## JEQ12_012219 (Small ribosomal subunit protein uS5), Ovis aries

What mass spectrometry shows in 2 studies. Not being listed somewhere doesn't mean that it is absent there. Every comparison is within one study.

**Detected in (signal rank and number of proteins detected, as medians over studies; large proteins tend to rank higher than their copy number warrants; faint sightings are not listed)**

* lymphatic muscle cells	rank 340 of 770 (1 study)

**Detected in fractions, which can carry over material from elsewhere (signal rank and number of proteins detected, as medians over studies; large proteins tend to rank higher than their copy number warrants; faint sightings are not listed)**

* amniotic epithelial cells, culture medium	rank 310 of 2400 (1 study)
* amniotic epithelial cells, microvesicle-depleted culture medium	rank 620 of 2100 (1 study)